Liver bile acids in C57BL/6 mice at 28 versus 7 days after birth

This comparison sets one-week-old suckling C57BL/6J pups against mice one week after weaning, when the diet has switched from milk to chow and the gut microbiota is expanding. Bile acids in whole liver were measured with a targeted LC-MS/MS kit. In mice, omega-muricholic and hyodeoxycholic acid are formed by gut bacteria from muricholic acids.

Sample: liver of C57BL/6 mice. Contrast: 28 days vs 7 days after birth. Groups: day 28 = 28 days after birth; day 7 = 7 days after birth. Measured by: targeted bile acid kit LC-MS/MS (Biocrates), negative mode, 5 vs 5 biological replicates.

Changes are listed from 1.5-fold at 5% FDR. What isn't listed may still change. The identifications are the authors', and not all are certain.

Of 15 compounds compared, 6 were higher and 3 lower in “day 28” than in “day 7”.

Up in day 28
Taurodeoxycholic acid: 60×, 5/5 agree, q=2e-05; omega-Muricholic acid: 15×, 5/5 agree, q=0.01; Ursodeoxycholic acid: 13×, 5/5 agree, q=0.005; Glycocholic acid: 11×, 5/5 agree, q=0.03; Hyodeoxycholic acid: 2.4×, 5/5 agree, q=0.01; Tauroursodeoxycholic acid: 2.2×, 5/5 agree, q=0.01.

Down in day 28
Glycochenodeoxycholic acid: 2.9×, 5/5 agree, q=0.004; Tauromuricholic acid: 2.1×, 5/5 agree, q=0.05; Deoxycholic acid: 2.1×, 5/5 agree, q=0.01.

Several bacterially modified bile acids increase, including taurodeoxycholic, omega-muricholic and hyodeoxycholic acid. Ursodeoxycholic acid also rises. Tauromuricholic and glycochenodeoxycholic acid fall, and unconjugated deoxycholic acid is lower even as its taurine conjugate rises steeply.